**XP_020948514.1 (myosin light chain 6B), Sus scrofa**

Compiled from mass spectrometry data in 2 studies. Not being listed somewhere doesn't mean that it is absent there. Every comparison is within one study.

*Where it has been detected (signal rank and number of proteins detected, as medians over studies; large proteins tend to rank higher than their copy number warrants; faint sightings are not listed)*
  skeletal muscle — rank 72 of 1800 (2 studies, 65 to 78)
  skeletal muscle (thigh) — rank 100 of 1700 (1 study)
  skeletal muscle (upper arm) — rank 120 of 1600 (1 study)
  triceps brachii muscle — rank 140 of 950 (1 study)
  biceps femoris muscle — rank 140 of 910 (1 study)

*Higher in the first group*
  skeletal muscle of domestic pigs | DMD exon 52 deletion vs wild type, 4 months old | 5.7× (n=4)